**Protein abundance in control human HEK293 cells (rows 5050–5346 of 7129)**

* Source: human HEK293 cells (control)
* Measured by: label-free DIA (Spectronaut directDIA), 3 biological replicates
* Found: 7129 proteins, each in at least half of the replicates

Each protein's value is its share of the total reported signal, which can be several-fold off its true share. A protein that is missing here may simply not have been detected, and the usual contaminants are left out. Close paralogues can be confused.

5050. HPSE; 13 ppm
5051. TRIT1; 13 ppm
5052. NAA20; 13 ppm
5053. CDC42BPA; 13 ppm
5054. MRM2; 13 ppm
5055. FHL3; 13 ppm
5056. BRCC3; 13 ppm
5057. TARBP1; 13 ppm
5058. GDAP2; 13 ppm
5059. MLYCD; 13 ppm
5060. NAGLU; 13 ppm
5061. GOLPH3L; 13 ppm
5062. BRD7; 12 ppm
5063. DDX19B; 12 ppm
5064. MAN1A2; 12 ppm
5065. CIT; 12 ppm
5066. ARL14EP; 12 ppm
5067. DGKE; 12 ppm
5068. CRTC2; 12 ppm
5069. APC; 12 ppm
5070. CACNA2D2; 12 ppm
5071. POLR3E; 12 ppm
5072. ATF6B; 12 ppm
5073. POLR3G; 12 ppm
5074. NOPCHAP1; 12 ppm
5075. MAN2A2; 12 ppm
5076. IPO11; 12 ppm
5077. IFNGR1; 12 ppm
5078. GTF2H4; 12 ppm
5079. CA5B; 12 ppm
5080. TRIM32; 12 ppm
5081. SELENOT; 12 ppm
5082. ZNHIT6; 12 ppm
5083. SLC7A6; 12 ppm
5084. BRCA1; 12 ppm
5085. MTNAP1; 12 ppm
5086. ATG5; 12 ppm
5087. RBM47; 12 ppm
5088. PDPK1; 12 ppm
5089. GNAZ; 12 ppm
5090. CHURC1; 12 ppm
5091. UBE2B; 12 ppm
5092. SLC4A4; 12 ppm
5093. P4HTM; 12 ppm
5094. RNF13; 12 ppm
5095. RECQL5; 12 ppm
5096. FBRS; 12 ppm
5097. RMC1; 12 ppm
5098. ALKBH2; 12 ppm
5099. APTX; 12 ppm
5100. LAMA5; 12 ppm
5101. OMA1; 12 ppm
5102. ACAP2; 12 ppm
5103. SPAG5; 12 ppm
5104. MSRB2; 12 ppm
5105. SELENOH; 12 ppm
5106. INO80; 12 ppm
5107. PCNT; 12 ppm
5108. ZBTB8OS; 12 ppm
5109. ROR1; 12 ppm
5110. NFATC1; 12 ppm
5111. NCAPH2; 12 ppm
5112. PKMYT1; 12 ppm
5113. DPAGT1; 12 ppm
5114. RPS6KA1; 12 ppm
5115. TMEM237; 12 ppm
5116. ATG7; 12 ppm
5117. FNBP1L; 12 ppm
5118. PISD; 12 ppm
5119. ANKMY1; 12 ppm
5120. ANOS1; 12 ppm
5121. CEP44; 12 ppm
5122. GNL3L; 12 ppm
5123. REEP6; 12 ppm
5124. OSBPL10; 12 ppm
5125. INTS8; 12 ppm
5126. MLLT6; 12 ppm
5127. ZNF385A; 12 ppm
5128. TRIP10; 12 ppm
5129. DUS2; 12 ppm
5130. YTHDF1; 12 ppm
5131. C3; 12 ppm
5132. FADS1; 12 ppm
5133. RP9; 12 ppm
5134. TKFC; 12 ppm
5135. DIPK2A; 12 ppm
5136. DIAPH3; 12 ppm
5137. ITCH; 12 ppm
5138. SUFU; 12 ppm
5139. PLCB3; 12 ppm
5140. DECR1; 12 ppm
5141. TMBIM6; 12 ppm
5142. ADARB1; 12 ppm
5143. CCPG1; 12 ppm
5144. HDHD2; 12 ppm
5145. IFRD2; 12 ppm
5146. HDDC3; 12 ppm
5147. LZTS2; 12 ppm
5148. ABCC5; 12 ppm
5149. ARFGEF2; 12 ppm
5150. SERPINB1; 12 ppm
5151. NRP1; 12 ppm
5152. WDR13; 12 ppm
5153. CNOT6L; 12 ppm
5154. HSF1; 12 ppm
5155. JUND; 12 ppm
5156. CYTH1; 12 ppm
5157. TOPBP1; 12 ppm
5158. ARL5B; 12 ppm
5159. DPY19L1; 12 ppm
5160. ANKH; 12 ppm
5161. OXSM; 12 ppm
5162. DSCC1; 12 ppm
5163. CRAT; 12 ppm
5164. SLC26A2; 12 ppm
5165. DLG3; 12 ppm
5166. RAD51AP1; 12 ppm
5167. MERTK; 12 ppm
5168. KDM5C; 12 ppm
5169. POMP; 12 ppm
5170. WLS; 12 ppm
5171. STXBP5; 12 ppm
5172. WASHC5; 12 ppm
5173. NFATC2IP; 12 ppm
5174. GSTZ1; 12 ppm
5175. ZNHIT3; 12 ppm
5176. PATZ1; 12 ppm
5177. TRMT11; 12 ppm
5178. STK38; 12 ppm
5179. MCM10; 12 ppm
5180. MAP4K5; 12 ppm
5181. TSSC4; 12 ppm
5182. PPP2R1B; 12 ppm
5183. POU3F2; 12 ppm
5184. DPF3; 12 ppm
5185. BACE1; 12 ppm
5186. PAXIP1; 12 ppm
5187. FARP2; 12 ppm
5188. PARVA; 12 ppm
5189. PTS; 12 ppm
5190. ATP13A3; 12 ppm
5191. RAB33A; 12 ppm
5192. NCAPD3; 12 ppm
5193. NCS1; 12 ppm
5194. PBX2; 12 ppm
5195. CENPP; 12 ppm
5196. GNPNAT1; 12 ppm
5197. PEDS1; 12 ppm
5198. RNF220; 12 ppm
5199. LEF1; 12 ppm
5200. SNRNP48; 12 ppm
5201. MCEE; 12 ppm
5202. TASOR2; 12 ppm
5203. CDK8; 12 ppm
5204. ESRRA; 12 ppm
5205. NAF1; 12 ppm
5206. WASHC4; 12 ppm
5207. NCAPG2; 12 ppm
5208. VPS18; 12 ppm
5209. ACY1; 12 ppm
5210. FTH1; 12 ppm
5211. RAB6C; 12 ppm
5212. PREPL; 12 ppm
5213. PLD1; 12 ppm
5214. UBE2Q1; 12 ppm
5215. GALC; 12 ppm
5216. PTPRS; 12 ppm
5217. SDC4; 12 ppm
5218. WDR4; 12 ppm
5219. CUL7; 12 ppm
5220. CDR2; 12 ppm
5221. RAB24; 12 ppm
5222. TSEN54; 12 ppm
5223. THTPA; 12 ppm
5224. TUBGCP4; 11 ppm
5225. ADA; 11 ppm
5226. TAF5; 11 ppm
5227. RNF113A; 11 ppm
5228. TRAPPC11; 11 ppm
5229. RNF169; 11 ppm
5230. ZDHHC13; 11 ppm
5231. STK11IP; 11 ppm
5232. LDLR; 11 ppm
5233. STBD1; 11 ppm
5234. CYP2S1; 11 ppm
5235. ACTR1B; 11 ppm
5236. FZD6; 11 ppm
5237. GINM1; 11 ppm
5238. VLDLR; 11 ppm
5239. MED19; 11 ppm
5240. ZGPAT; 11 ppm
5241. UBR2; 11 ppm
5242. PCBD2; 11 ppm
5243. ADAMTS1; 11 ppm
5244. PNMA1; 11 ppm
5245. RSAD1; 11 ppm
5246. GKAP1; 11 ppm
5247. ZFC3H1; 11 ppm
5248. COG4; 11 ppm
5249. C1GALT1C1; 11 ppm
5250. RAP2A; 11 ppm
5251. EPHB4; 11 ppm
5252. WDR45; 11 ppm
5253. BMP2K; 11 ppm
5254. RPIA; 11 ppm
5255. HSD17B11; 11 ppm
5256. PODXL2; 11 ppm
5257. RIC8B; 11 ppm
5258. DNAJB4; 11 ppm
5259. LMBR1L; 11 ppm
5260. TAF9B; 11 ppm
5261. FAM117B; 11 ppm
5262. BSDC1; 11 ppm
5263. GOSR2; 11 ppm
5264. FAS; 11 ppm
5265. RAF1; 11 ppm
5266. LRRC8E; 11 ppm
5267. TMEM185B; 11 ppm
5268. UAP1; 11 ppm
5269. EFR3A; 11 ppm
5270. ELOVL1; 11 ppm
5271. SAT2; 11 ppm
5272. LRRC8A; 11 ppm
5273. CNPY4; 11 ppm
5274. ARHGAP21; 11 ppm
5275. RBFA; 11 ppm
5276. PIK3R1; 11 ppm
5277. LAMC3; 11 ppm
5278. PDE4DIP; 11 ppm
5279. SLC22A5; 11 ppm
5280. TUBB4A; 11 ppm
5281. CKS1B; 11 ppm
5282. RBBP9; 11 ppm
5283. FNDC3B; 11 ppm
5284. FNTB; 11 ppm
5285. AEBP2; 11 ppm
5286. WDFY1; 11 ppm
5287. SNAP47; 11 ppm
5288. PPP2R2D; 11 ppm
5289. WAPL; 11 ppm
5290. TPPP; 11 ppm
5291. TM7SF3; 11 ppm
5292. MIOS; 11 ppm
5293. AVL9; 11 ppm
5294. MYO1E; 11 ppm
5295. NDE1; 11 ppm
5296. SEC24D; 11 ppm
5297. BUD23; 11 ppm
5298. EXOG; 11 ppm
5299. PPIP5K2; 11 ppm
5300. COLEC12; 11 ppm
5301. VPS37B; 11 ppm
5302. UPF2; 11 ppm
5303. C2CD2; 11 ppm
5304. DNLZ; 11 ppm
5305. NDFIP2; 11 ppm
5306. MTFR1; 11 ppm
5307. OSBPL6; 11 ppm
5308. INTS12; 11 ppm
5309. RABGAP1; 11 ppm
5310. PIP4P2; 11 ppm
5311. EPB41L1; 11 ppm
5312. VASP; 11 ppm
5313. GON4L; 11 ppm
5314. TP53I11; 11 ppm
5315. CARMIL1; 11 ppm
5316. CCDC127; 11 ppm
5317. ILRUN; 11 ppm
5318. PLXNA2; 11 ppm
5319. FAT1; 11 ppm
5320. POM121; 11 ppm
5321. MTERF1; 11 ppm
5322. TJAP1; 11 ppm
5323. PROSER2; 11 ppm
5324. COMMD6; 11 ppm
5325. PRPF18; 11 ppm
5326. MAGI1; 11 ppm
5327. SDF2; 11 ppm
5328. ZNF609; 11 ppm
5329. GFUS; 11 ppm
5330. SUOX; 11 ppm
5331. LAMB2; 11 ppm
5332. TRPT1; 11 ppm
5333. SLC25A40; 11 ppm
5334. NABP2; 11 ppm
5335. FHIT; 11 ppm
5336. CCDC117; 11 ppm
5337. HERC5; 11 ppm
5338. FBXO28; 11 ppm
5339. MBOAT2; 11 ppm
5340. THAP4; 11 ppm
5341. HEATR6; 11 ppm
5342. TOR2A; 11 ppm
5343. CERS5; 11 ppm
5344. EFNB2; 11 ppm
5345. PPP1R11; 11 ppm
5346. MCUB; 11 ppm